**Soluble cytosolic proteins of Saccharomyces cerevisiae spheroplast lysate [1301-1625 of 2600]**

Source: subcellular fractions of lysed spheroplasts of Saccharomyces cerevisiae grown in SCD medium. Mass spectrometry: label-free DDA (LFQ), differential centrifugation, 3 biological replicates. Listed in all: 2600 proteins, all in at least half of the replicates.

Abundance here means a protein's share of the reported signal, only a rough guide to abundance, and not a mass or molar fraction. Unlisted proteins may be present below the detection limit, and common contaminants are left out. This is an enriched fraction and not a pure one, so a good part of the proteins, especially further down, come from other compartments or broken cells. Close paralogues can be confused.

| rank | gene | description | amount (ppm) | detected in |
| --- | --- | --- | --- | --- |
| 1301 | YKL063C | Uncharacterized protein YKL063C | 43 | 2/3 |
| 1302 | NAR1 | Cytosolic Fe-S cluster assembly factor NAR1 | 42 | 3/3 |
| 1303 | RTN1 | Reticulon-like protein 1 | 42 | 3/3 |
| 1304 | MRD1 | Multiple RNA-binding domain-containing protein 1 | 42 | 3/3 |
| 1305 | IMP4 | U3 small nucleolar ribonucleoprotein protein IMP4 | 42 | 3/3 |
| 1306 | REB1 | DNA-binding protein REB1 | 42 | 3/3 |
| 1307 | UBC9 | SUMO-conjugating enzyme UBC9 | 42 | 3/3 |
| 1308 | RGD3 | Rho-GTPase-activating protein RGD3 | 42 | 3/3 |
| 1309 | BNI5 | Bud neck protein 5 | 42 | 3/3 |
| 1310 | HRB1 | Serine/arginine (SR)-type shuttling mRNA binding protein HRB1 | 42 | 3/3 |
| 1311 | ZNG1 | Zinc-regulated GTPase metalloprotein activator 1 | 42 | 3/3 |
| 1312 | UTP7 | U3 small nucleolar RNA-associated protein 7 | 42 | 3/3 |
| 1313 | BUD27 | Bud site selection protein 27 | 42 | 3/3 |
| 1314 | RTT106 | Histone chaperone RTT106 | 42 | 3/3 |
| 1315 | NOC4 | Nucleolar complex protein 4 | 42 | 3/3 |
| 1316 | GYP5 | GTPase-activating protein GYP5 | 42 | 3/3 |
| 1317 | PCT1 | Choline-phosphate cytidylyltransferase | 42 | 3/3 |
| 1318 | ENT5 | Epsin-5 | 42 | 3/3 |
| 1319 | YJR142W | Uncharacterized protein YJR142W | 41 | 3/3 |
| 1320 | LSM4 | LSM complex subunit LSM4 | 41 | 3/3 |
| 1321 | SIT1 | Siderophore iron transporter 1 | 41 | 3/3 |
| 1322 | DPB4 | DNA polymerase epsilon subunit D | 41 | 3/3 |
| 1323 | AOS1 | DNA damage tolerance protein RHC31 | 41 | 3/3 |
| 1324 | ATF2 | Alcohol O-acetyltransferase 2 | 41 | 3/3 |
| 1325 | UBP12 | Ubiquitin carboxyl-terminal hydrolase 12 | 41 | 3/3 |
| 1326 | RSC6 | Chromatin structure-remodeling complex protein RSC6 | 41 | 3/3 |
| 1327 | OTU2 | OTU domain-containing protein 2 | 41 | 3/3 |
| 1328 | SMC4 | Structural maintenance of chromosomes protein 4 | 41 | 3/3 |
| 1329 | SIP5 | Protein SIP5 | 41 | 3/3 |
| 1330 | TY1B-JR2 | Transposon Ty1-JR2 Gag-Pol polyprotein | 40 | 3/3 |
| 1331 | RFC3 | Replication factor C subunit 3 | 40 | 3/3 |
| 1332 | RSP5 | E3 ubiquitin-protein ligase RSP5 | 40 | 3/3 |
| 1333 | GDE1 | Glycerophosphocholine phosphodiesterase GDE1 | 40 | 3/3 |
| 1334 | SGT1 | Protein SGT1 | 40 | 3/3 |
| 1335 | ERG6 | Sterol 24-C-methyltransferase ERG6 | 40 | 3/3 |
| 1336 | NTH1 | Cytosolic neutral trehalase | 40 | 3/3 |
| 1337 | ALD2 | Aldehyde dehydrogenase [NAD(P)+] 1 | 40 | 3/3 |
| 1338 | PHO85 | Cyclin-dependent protein kinase PHO85 | 40 | 3/3 |
| 1339 | NPL4 | Nuclear protein localization protein 4 | 40 | 3/3 |
| 1340 | CDC12 | Cell division control protein 12 | 40 | 3/3 |
| 1341 | LSM1 | LSM1-LSM7 complex subunit LSM1 | 40 | 3/3 |
| 1342 | ENT2 | Epsin-2 | 40 | 3/3 |
| 1343 | CIT2 | Citrate synthase, peroxisomal | 40 | 3/3 |
| 1344 | MTR3 | Exosome complex component MTR3 | 40 | 3/3 |
| 1345 | SMD3 | Small nuclear ribonucleoprotein Sm D3 | 40 | 3/3 |
| 1346 | SLK19 | Kinetochore protein SLK19 | 40 | 3/3 |
| 1347 | NUP159 | Nucleoporin NUP159 | 40 | 3/3 |
| 1348 | CET1 | mRNA-capping enzyme subunit beta | 40 | 3/3 |
| 1349 | RTF1 | RNA polymerase-associated protein RTF1 | 40 | 3/3 |
| 1350 | NBP35 | Cytosolic Fe-S cluster assembly factor NBP35 | 40 | 3/3 |
| 1351 | VPS75 | Vacuolar protein sorting-associated protein 75 | 40 | 3/3 |
| 1352 | ADD66 | Proteasome assembly chaperone 2 | 39 | 3/3 |
| 1353 | EXO84 | Exocyst complex component EXO84 | 39 | 3/3 |
| 1354 | TIF4632 | Eukaryotic initiation factor 4F subunit p130 | 39 | 3/3 |
| 1355 | HRR25 | Casein kinase I homolog HRR25 | 39 | 3/3 |
| 1356 | RNH70 | RNA exonuclease 1 | 39 | 3/3 |
| 1357 | RRP46 | Exosome complex component RRP46 | 39 | 3/3 |
| 1358 | NOP4 | Nucleolar protein 4 | 39 | 3/3 |
| 1359 | PAN3 | PAN2-PAN3 deadenylation complex subunit PAN3 | 39 | 3/3 |
| 1360 | SUC2 | Invertase 2 | 39 | 3/3 |
| 1361 | YND1 | Golgi apyrase | 39 | 3/3 |
| 1362 | YER152C | Uncharacterized protein YER152C | 39 | 3/3 |
| 1363 | DBP8 | ATP-dependent RNA helicase DBP8 | 39 | 3/3 |
| 1364 | HAT2 | Histone acetyltransferase type B subunit 2 | 39 | 3/3 |
| 1365 | MTW1 | Kinetochore-associated protein MTW1 | 39 | 3/3 |
| 1366 | TFG2 | Transcription initiation factor IIF subunit beta | 39 | 3/3 |
| 1367 | MET10 | Sulfite reductase [NADPH] flavoprotein component | 39 | 3/3 |
| 1368 | RAD27 | Flap endonuclease 1 | 39 | 3/3 |
| 1369 | OTU1 | Ubiquitin thioesterase OTU1 | 39 | 3/3 |
| 1370 | IMD2 | Inosine-5'-monophosphate dehydrogenase 2 | 39 | 3/3 |
| 1371 | RRP43 | Exosome complex component RRP43 | 39 | 3/3 |
| 1372 | IKI1 | Elongator complex protein 5 | 39 | 3/3 |
| 1373 | FMP32 | Protein FMP32, mitochondrial | 38 | 3/3 |
| 1374 | MCM6 | DNA replication licensing factor MCM6 | 38 | 3/3 |
| 1375 | SPT15 | TATA-box-binding protein | 38 | 3/3 |
| 1376 | SEC16 | COPII coat assembly protein SEC16 | 38 | 3/3 |
| 1377 | LRP1 | Exosome complex protein LRP1 | 38 | 3/3 |
| 1378 | NBA1 | Protein NBA1 | 38 | 3/3 |
| 1379 | IGO2 | mRNA stability protein IGO2 | 38 | 3/3 |
| 1380 | APL2 | AP-1 complex subunit beta-1 | 38 | 3/3 |
| 1381 | BEM2 | GTPase-activating protein BEM2/IPL2 | 38 | 3/3 |
| 1382 | LAA2 | Clathrin adapter accessory protein LAA2 | 38 | 3/3 |
| 1383 | MYO1 | Myosin-1 | 38 | 3/3 |
| 1384 | RAM2 | Protein farnesyltransferase/geranylgeranyltransferase type-1 subunit alpha | 37 | 3/3 |
| 1385 | DDI1 | DNA damage-inducible protein 1 | 37 | 3/3 |
| 1386 | APL4 | AP-1 complex subunit gamma-1 | 37 | 3/3 |
| 1387 | YDR248C | Probable gluconokinase | 37 | 3/3 |
| 1388 | CCP1 | Cytochrome c peroxidase, mitochondrial | 37 | 3/3 |
| 1389 | BUD17 | Putative pyridoxal kinase BUD17 | 37 | 3/3 |
| 1390 | CWP1 | Cell wall protein CWP1 | 37 | 3/3 |
| 1391 | HIS2 | Histidinol-phosphatase | 37 | 3/3 |
| 1392 | RPL15B | Large ribosomal subunit protein eL15B | 37 | 3/3 |
| 1393 | SST2 | Protein SST2 | 37 | 3/3 |
| 1394 | NAB3 | Nuclear polyadenylated RNA-binding protein 3 | 37 | 3/3 |
| 1395 | YDR391C | Uncharacterized protein YDR391C | 37 | 3/3 |
| 1396 | TFA1 | Transcription initiation factor IIE subunit alpha | 37 | 3/3 |
| 1397 | YRB30 | Ran-specific GTPase-activating protein 30 | 37 | 3/3 |
| 1398 | APL6 | AP-3 complex subunit beta | 37 | 3/3 |
| 1399 | ECO1 | N-acetyltransferase ECO1 | 37 | 3/3 |
| 1400 | APD1 | Actin patches distal protein 1 | 37 | 3/3 |
| 1401 | UTP8 | U3 small nucleolar RNA-associated protein 8 | 37 | 3/3 |
| 1402 | RAD51 | DNA repair protein RAD51 | 37 | 3/3 |
| 1403 | NGL2 | RNA exonuclease NGL2 | 37 | 3/3 |
| 1404 | DAS2 | Putative uridine kinase DAS2 | 36 | 3/3 |
| 1405 | EFG1 | rRNA-processing protein EFG1 | 36 | 3/3 |
| 1406 | PRP18 | Pre-mRNA-splicing factor 18 | 36 | 2/3 |
| 1407 | YDL144C | Uncharacterized protein YDL144C | 36 | 3/3 |
| 1408 | VPS29 | Vacuolar protein sorting-associated protein 29 | 36 | 3/3 |
| 1409 | SKI3 | Superkiller protein 3 | 36 | 3/3 |
| 1410 | SOL1 | 6-phosphogluconolactonase-like protein 1 | 36 | 3/3 |
| 1411 | PRR1 | Serine/threonine-protein kinase PRR1 | 36 | 3/3 |
| 1412 | SKI2 | Antiviral helicase SKI2 | 36 | 3/3 |
| 1413 | FCF2 | rRNA-processing protein FCF2 | 36 | 3/3 |
| 1414 | PST1 | Cell wall mannoprotein PST1 | 36 | 3/3 |
| 1415 | YOR131C | Uncharacterized hydrolase YOR131C | 36 | 3/3 |
| 1416 | STE18 | Guanine nucleotide-binding protein subunit gamma | 36 | 2/3 |
| 1417 | RRP17 | Ribosomal RNA-processing protein 17 | 36 | 3/3 |
| 1418 | UTP5 | U3 small nucleolar RNA-associated protein 5 | 36 | 3/3 |
| 1419 | ROK1 | ATP-dependent RNA helicase ROK1 | 36 | 3/3 |
| 1420 | LSB5 | LAS seventeen-binding protein 5 | 36 | 3/3 |
| 1421 | NCS2 | Cytoplasmic tRNA 2-thiolation protein 2 | 36 | 3/3 |
| 1422 | SWI4 | Regulatory protein SWI4 | 36 | 3/3 |
| 1423 | SWD2 | COMPASS component SWD2 | 36 | 3/3 |
| 1424 | SET2 | Histone-lysine N-methyltransferase, H3 lysine-36 specific | 36 | 3/3 |
| 1425 | BRR2 | Pre-mRNA-splicing helicase BRR2 | 36 | 3/3 |
| 1426 | YLR363W-A | Uncharacterized protein YLR363W-A | 36 | 3/3 |
| 1427 | EUC1 | Transcription factor-like protein EUC1 | 36 | 3/3 |
| 1428 | GOR1 | Glyoxylate reductase 1 | 36 | 3/3 |
| 1429 | SUA7 | Transcription initiation factor IIB | 35 | 3/3 |
| 1430 | FUS3 | Mitogen-activated protein kinase FUS3 | 35 | 3/3 |
| 1431 | CNA1 | Serine/threonine-protein phosphatase 2B catalytic subunit A1 | 35 | 3/3 |
| 1432 | NCS6 | Cytoplasmic tRNA 2-thiolation protein 1 | 35 | 3/3 |
| 1433 | MTR2 | mRNA transport regulator MTR2 | 35 | 3/3 |
| 1434 | SIN3 | Transcriptional regulatory protein SIN3 | 35 | 3/3 |
| 1435 | DEG1 | tRNA pseudouridine(38/39) synthase | 35 | 3/3 |
| 1436 | SDS24 | Protein SDS24 | 34 | 3/3 |
| 1437 | CMS1 | Protein CMS1 | 34 | 3/3 |
| 1438 | PSK1 | Serine/threonine-protein kinase PSK1 | 34 | 3/3 |
| 1439 | APM3 | AP-3 complex subunit mu | 34 | 3/3 |
| 1440 | MXR2 | Peptide methionine sulfoxide reductase 2 | 34 | 3/3 |
| 1441 | BNA3 | Probable kynurenine--oxoglutarate transaminase BNA3 | 34 | 3/3 |
| 1442 | RPC34 | DNA-directed RNA polymerase III subunit RPC6 | 34 | 3/3 |
| 1443 | TDH1 | Glyceraldehyde-3-phosphate dehydrogenase 1 | 34 | 3/3 |
| 1444 | SPA2 | Protein SPA2 | 34 | 3/3 |
| 1445 | YBL028C | UPF0642 protein YBL028C | 34 | 3/3 |
| 1446 | DJP1 | DnaJ-like protein 1 | 34 | 3/3 |
| 1447 | BIM1 | Protein BIM1 | 34 | 3/3 |
| 1448 | PEX19 | Peroxisomal membrane protein import receptor PEX19 | 34 | 3/3 |
| 1449 | LSM3 | LSM complex subunit LSM3 | 34 | 3/3 |
| 1450 | SPT4 | Transcription elongation factor SPT4 | 34 | 3/3 |
| 1451 | PIH1 | Protein interacting with Hsp90 1 | 34 | 3/3 |
| 1452 | RRP14 | Ribosomal RNA-processing protein 14 | 34 | 3/3 |
| 1453 | RSA3 | Ribosome assembly protein 3 | 33 | 3/3 |
| 1454 | PIK1 | Phosphatidylinositol 4-kinase PIK1 | 33 | 3/3 |
| 1455 | DFR1 | Dihydrofolate reductase | 33 | 3/3 |
| 1456 | GPN3 | GPN-loop GTPase 3 | 33 | 3/3 |
| 1457 | JSN1 | Protein JSN1 | 33 | 3/3 |
| 1458 | PRP19 | Pre-mRNA-processing factor 19 | 33 | 3/3 |
| 1459 | ELP6 | Elongator complex protein 6 | 33 | 3/3 |
| 1460 | PWP2 | Periodic tryptophan protein 2 | 33 | 3/3 |
| 1461 | SCH9 | Serine/threonine-protein kinase SCH9 | 33 | 3/3 |
| 1462 | YPT32 | GTP-binding protein YPT32/YPT11 | 33 | 3/3 |
| 1463 | BUD21 | U3 small nucleolar RNA-associated protein 16 | 32 | 3/3 |
| 1464 | UBC12 | NEDD8-conjugating enzyme UBC12 | 32 | 3/3 |
| 1465 | RFC1 | Replication factor C subunit 1 | 32 | 3/3 |
| 1466 | UME1 | Transcriptional regulatory protein UME1 | 32 | 3/3 |
| 1467 | RPC37 | DNA-directed RNA polymerase III subunit RPC5 | 32 | 3/3 |
| 1468 | RRD2 | Serine/threonine-protein phosphatase 2A activator 2 | 32 | 3/3 |
| 1469 | VPS60 | Vacuolar protein-sorting-associated protein 60 | 32 | 3/3 |
| 1470 | UBX5 | UBX domain-containing protein 5 | 32 | 3/3 |
| 1471 | PLP1 | Phosducin-like protein 1 | 32 | 3/3 |
| 1472 | SEC10 | Exocyst complex component SEC10 | 32 | 3/3 |
| 1473 | PIN3 | [PSI+] inducibility protein 3 | 32 | 3/3 |
| 1474 | RTT103 | Regulator of Ty1 transposition protein 103 | 32 | 3/3 |
| 1475 | GCG1 | Glutathione-specific gamma-glutamylcyclotransferase | 32 | 3/3 |
| 1476 | APN1 | Apurinic-apyrimidinic endonuclease 1 | 32 | 3/3 |
| 1477 | ELP4 | Elongator complex protein 4 | 32 | 3/3 |
| 1478 | ABD1 | mRNA cap guanine-N(7) methyltransferase | 32 | 3/3 |
| 1479 | CIS3 | Cell wall mannoprotein CIS3 | 32 | 3/3 |
| 1480 | VID27 | Vacuolar import and degradation protein 27 | 32 | 3/3 |
| 1481 | APS3 | AP-3 complex subunit sigma | 32 | 3/3 |
| 1482 | KAR3 | Kinesin-like protein KAR3 | 32 | 3/3 |
| 1483 | TAP42 | Type 2A phosphatase-associated protein 42 | 32 | 3/3 |
| 1484 | POR2 | Non-selective voltage-gated ion channel 2 | 32 | 3/3 |
| 1485 | MSC3 | Meiotic sister-chromatid recombination protein 3 | 31 | 3/3 |
| 1486 | SMD1 | Small nuclear ribonucleoprotein Sm D1 | 31 | 3/3 |
| 1487 | CTM1 | Cytochrome c lysine N-methyltransferase 1 | 31 | 3/3 |
| 1488 | RER1 | Protein RER1 | 31 | 3/3 |
| 1489 | KRE6 | Beta-glucan synthesis-associated protein KRE6 | 31 | 3/3 |
| 1490 | RUD3 | GRIP domain-containing protein RUD3 | 31 | 3/3 |
| 1491 | UTP15 | U3 small nucleolar RNA-associated protein 15 | 31 | 3/3 |
| 1492 | YER010C | 4-hydroxy-4-methyl-2-oxoglutarate aldolase | 31 | 3/3 |
| 1493 | SFH5 | Phosphatidylinositol transfer protein SFH5 | 31 | 3/3 |
| 1494 | RAT1 | 5'-3' exoribonuclease 2 | 31 | 3/3 |
| 1495 | RNH202 | Ribonuclease H2 subunit B | 31 | 3/3 |
| 1496 | PAR32 | Protein PAR32 | 31 | 3/3 |
| 1497 | NAM9 | Small ribosomal subunit protein uS4m | 31 | 3/3 |
| 1498 | RPP1 | Ribonuclease P/MRP protein subunit RPP1 | 31 | 3/3 |
| 1499 | CYR1 | Adenylate cyclase | 31 | 3/3 |
| 1500 | SIW14 | Inositol diphosphatase SIW14 | 31 | 3/3 |
| 1501 | SET5 | Histone-lysine N-methyltransferase SET5 | 31 | 3/3 |
| 1502 | MCM5 | Minichromosome maintenance protein 5 | 31 | 3/3 |
| 1503 | INP53 | Polyphosphatidylinositol phosphatase INP53 | 31 | 3/3 |
| 1504 | VPS9 | Vacuolar protein sorting-associated protein 9 | 31 | 3/3 |
| 1505 | MCM7 | DNA replication licensing factor MCM7 | 31 | 3/3 |
| 1506 | ARP9 | Actin-like protein ARP9 | 31 | 3/3 |
| 1507 | FOL3 | Dihydrofolate synthetase | 31 | 3/3 |
| 1508 | PKC1 | Protein kinase C-like 1 | 30 | 3/3 |
| 1509 | DRN1 | CWF19-like protein DRN1 | 30 | 3/3 |
| 1510 | NSP1 | Nucleoporin NSP1 | 30 | 3/3 |
| 1511 | PKP2 | [Pyruvate dehydrogenase (acetyl-transferring)] kinase 2, mitochondrial | 30 | 3/3 |
| 1512 | SCW4 | Probable family 17 glucosidase SCW4 | 30 | 3/3 |
| 1513 | RPD3 | Histone deacetylase RPD3 | 30 | 3/3 |
| 1514 | SHE2 | SWI5-dependent HO expression protein 2 | 30 | 3/3 |
| 1515 | APS1 | AP-1 complex subunit sigma-1 | 30 | 3/3 |
| 1516 | BET4 | Geranylgeranyl transferase type-2 subunit alpha | 30 | 3/3 |
| 1517 | DOS2 | Protein DOS2 | 30 | 3/3 |
| 1518 | BIK1 | Nuclear fusion protein BIK1 | 30 | 3/3 |
| 1519 | ARP7 | Actin-related protein 7 | 30 | 3/3 |
| 1520 | TRZ1 | Ribonuclease Z | 30 | 3/3 |
| 1521 | ALT2 | Inactive alanine aminotransferase | 29 | 3/3 |
| 1522 | PSP2 | Protein PSP2 | 29 | 3/3 |
| 1523 | MOB1 | DBF2 kinase activator protein MOB1 | 29 | 3/3 |
| 1524 | RRP8 | 25S rRNA (adenine(645)-N(1))-methyltransferase | 29 | 3/3 |
| 1525 | CCR4 | CCR4-Not complex 3'-5'-exoribonuclease subunit Ccr4 | 29 | 3/3 |
| 1526 | UFD1 | Ubiquitin fusion degradation protein 1 | 29 | 3/3 |
| 1527 | VAN1 | Mannan polymerase I complex VAN1 subunit | 29 | 3/3 |
| 1528 | NET1 | Nucleolar protein NET1 | 29 | 3/3 |
| 1529 | HUL5 | E3 ubiquitin-protein ligase HUL5 | 29 | 3/3 |
| 1530 | SLY1 | Protein SLY1 | 29 | 3/3 |
| 1531 | MDH2 | Malate dehydrogenase, cytoplasmic | 29 | 3/3 |
| 1532 | PET10 | Protein PET10 | 29 | 3/3 |
| 1533 | SMY2 | Protein SMY2 | 29 | 3/3 |
| 1534 | YBR056W | Uncharacterized glycosyl hydrolase YBR056W | 29 | 3/3 |
| 1535 | SHS1 | Seventh homolog of septin 1 | 29 | 3/3 |
| 1536 | FCP1 | RNA polymerase II subunit A C-terminal domain phosphatase | 29 | 3/3 |
| 1537 | PRP3 | U4/U6 small nuclear ribonucleoprotein PRP3 | 29 | 3/3 |
| 1538 | BRE5 | UBP3-associated protein BRE5 | 28 | 3/3 |
| 1539 | IPI1 | Pre-rRNA-processing protein IPI1 | 28 | 3/3 |
| 1540 | RSC8 | Chromatin structure-remodeling complex protein RSC8 | 28 | 3/3 |
| 1541 | PPM2 | tRNA wybutosine-synthesizing protein 4 | 28 | 3/3 |
| 1542 | TPK3 | cAMP-dependent protein kinase type 3 | 28 | 3/3 |
| 1543 | CIA1 | Cytosolic iron-sulfur protein assembly protein 1 | 28 | 3/3 |
| 1544 | JIP5 | WD repeat-containing protein JIP5 | 28 | 3/3 |
| 1545 | DIP2 | U3 small nucleolar RNA-associated protein 12 | 28 | 3/3 |
| 1546 | MCM4 | DNA replication licensing factor MCM4 | 28 | 3/3 |
| 1547 | RAI1 | Decapping nuclease RAI1 | 28 | 3/3 |
| 1548 | YCP4 | Flavoprotein-like protein YCP4 | 28 | 3/3 |
| 1549 | DBP7 | ATP-dependent RNA helicase DBP7 | 28 | 3/3 |
| 1550 | TY2A-C | Transposon Ty2-C Gag polyprotein | 28 | 3/3 |
| 1551 | TCA17 | TRAPP-associated protein TCA17 | 28 | 3/3 |
| 1552 | SRB2 | Mediator of RNA polymerase II transcription subunit 20 | 28 | 3/3 |
| 1553 | UBP15 | Ubiquitin carboxyl-terminal hydrolase 15 | 28 | 3/3 |
| 1554 | HSE1 | Class E vacuolar protein-sorting machinery protein HSE1 | 28 | 3/3 |
| 1555 | SFT2 | Protein transport protein SFT2 | 27 | 3/3 |
| 1556 | MMS1 | E3 ubiquitin-protein ligase linker protein MMS1 | 27 | 3/3 |
| 1557 | CSG2 | Mannosyl phosphorylinositol ceramide synthase regulatory protein CSG2 | 27 | 3/3 |
| 1558 | SKI6 | Exosome complex component SKI6 | 27 | 3/3 |
| 1559 | TAH11 | Cell division cycle protein CDT1 | 27 | 3/3 |
| 1560 | DIG1 | Down-regulator of invasive growth 1 | 27 | 3/3 |
| 1561 | NPC2 | Phosphatidylglycerol/phosphatidylinositol transfer protein | 27 | 3/3 |
| 1562 | PDR16 | Phosphatidylinositol transfer protein PDR16 | 27 | 3/3 |
| 1563 | UTP21 | U3 small nucleolar RNA-associated protein 21 | 27 | 3/3 |
| 1564 | ARO10 | Transaminated amino acid decarboxylase | 27 | 3/3 |
| 1565 | FOL1 | Folic acid synthesis protein FOL1 | 27 | 3/3 |
| 1566 | NUP133 | Nucleoporin NUP133 | 27 | 3/3 |
| 1567 | RRP7 | Ribosomal RNA-processing protein 7 | 27 | 3/3 |
| 1568 | NAF1 | H/ACA ribonucleoprotein complex non-core subunit NAF1 | 27 | 3/3 |
| 1569 | TY1A-PL/TY1A-LR2/TY1A-ER1/… | Transposon Ty1-PL Gag polyprotein | 27 | 3/3 |
| 1570 | URB1 | Nucleolar pre-ribosomal-associated protein 1 | 27 | 3/3 |
| 1571 | GSY2 | Glycogen [starch] synthase isoform 2 | 27 | 3/3 |
| 1572 | CBP1 | Cytochrome B pre-mRNA-processing protein 1 | 27 | 3/3 |
| 1573 | MSH2 | DNA mismatch repair protein MSH2 | 27 | 3/3 |
| 1574 | ECM25 | Protein ECM25 | 26 | 3/3 |
| 1575 | SRN2 | Protein SRN2 | 26 | 3/3 |
| 1576 | UTP18 | U3 small nucleolar RNA-associated protein 18 | 26 | 3/3 |
| 1577 | RRT14 | Regulator of rDNA transcription protein 14 | 26 | 3/3 |
| 1578 | PDE2 | 3',5'-cyclic-nucleotide phosphodiesterase 2 | 26 | 3/3 |
| 1579 | POP8 | Ribonucleases P/MRP protein subunit POP8 | 26 | 3/3 |
| 1580 | UTR2 | Congo red hypersensitive protein 2 | 26 | 3/3 |
| 1581 | HNT2 | Bis(5'-adenosyl)-triphosphatase | 26 | 3/3 |
| 1582 | IGO1 | mRNA stability protein IGO1 | 26 | 3/3 |
| 1583 | MOT2 | General negative regulator of transcription subunit 4 | 26 | 3/3 |
| 1584 | NPR1 | Nitrogen permease reactivator protein | 26 | 3/3 |
| 1585 | GTS1 | Protein GTS1 | 26 | 3/3 |
| 1586 | SGD1 | Suppressor of glycerol defect protein 1 | 26 | 3/3 |
| 1587 | IXR1 | Intrastrand cross-link recognition protein | 26 | 3/3 |
| 1588 | TIP41 | Type 2A phosphatase activator TIP41 | 26 | 3/3 |
| 1589 | HDA2 | HDA1 complex subunit 2 | 26 | 3/3 |
| 1590 | SGV1 | Serine/threonine-protein kinase BUR1 | 26 | 3/3 |
| 1591 | POP2 | Poly(A) ribonuclease POP2 | 25 | 3/3 |
| 1592 | YPT31 | GTP-binding protein YPT31/YPT8 | 25 | 3/3 |
| 1593 | ESF2 | Pre-rRNA-processing protein ESF2 | 25 | 3/3 |
| 1594 | YOR238W | Uncharacterized protein YOR238W | 25 | 3/3 |
| 1595 | PPS1 | Dual specificity protein phosphatase PPS1 | 25 | 3/3 |
| 1596 | PGM2 | Phosphoglucomutase 2 | 25 | 3/3 |
| 1597 | SLI1 | N-acetyltransferase SLI1 | 25 | 3/3 |
| 1598 | HPR1 | THO complex subunit HPR1 | 25 | 3/3 |
| 1599 | BUD22 | Bud site selection protein 22 | 25 | 3/3 |
| 1600 | NUP84 | Nucleoporin NUP84 | 25 | 3/3 |
| 1601 | SEC2 | Rab guanine nucleotide exchange factor SEC2 | 25 | 3/3 |
| 1602 | ATG5 | Autophagy protein 5 | 25 | 3/3 |
| 1603 | BMT6 | 25S rRNA (uridine(2843)-N(3))-methyltransferase | 25 | 3/3 |
| 1604 | DLD2 | D-2-hydroxyglutarate--pyruvate transhydrogenase DLD2 | 25 | 3/3 |
| 1605 | FCF1 | rRNA-processing protein FCF1 | 25 | 3/3 |
| 1606 | NUP120 | Nucleoporin NUP120 | 25 | 3/3 |
| 1607 | BUD6 | Bud site selection protein 6 | 25 | 3/3 |
| 1608 | EFM2 | Protein-lysine N-methyltransferase EFM2 | 25 | 3/3 |
| 1609 | ATG27 | Autophagy-related protein 27 | 25 | 3/3 |
| 1610 | PTC1 | Protein phosphatase 2C homolog 1 | 25 | 3/3 |
| 1611 | GDA1 | Guanosine-diphosphatase | 25 | 3/3 |
| 1612 | DOT5 | Peroxiredoxin DOT5 | 25 | 3/3 |
| 1613 | SCP1 | Transgelin | 25 | 3/3 |
| 1614 | CIN8 | Kinesin-like protein CIN8 | 25 | 3/3 |
| 1615 | YCH1 | CDC25-like phosphatase YCH1 | 25 | 3/3 |
| 1616 | OCA2 | Tyrosine-protein phosphatase-like protein OCA2 | 25 | 3/3 |
| 1617 | SMD2 | Small nuclear ribonucleoprotein Sm D2 | 25 | 3/3 |
| 1618 | YPR089W | Dilute domain-containing protein YPR089W | 25 | 3/3 |
| 1619 | MOD5 | tRNA dimethylallyltransferase | 25 | 3/3 |
| 1620 | UBP10 | Ubiquitin carboxyl-terminal hydrolase 10 | 24 | 3/3 |
| 1621 | TDA10 | Probable ATP-dependent kinase TDA10 | 24 | 3/3 |
| 1622 | DYN2 | Dynein light chain 1, cytoplasmic | 24 | 3/3 |
| 1623 | GFD1 | mRNA transport factor GFD1 | 24 | 3/3 |
| 1624 | RKM2 | Ribosomal lysine N-methyltransferase 2 | 24 | 3/3 |
| 1625 | STR2 | Cystathionine gamma-synthase | 24 | 3/3 |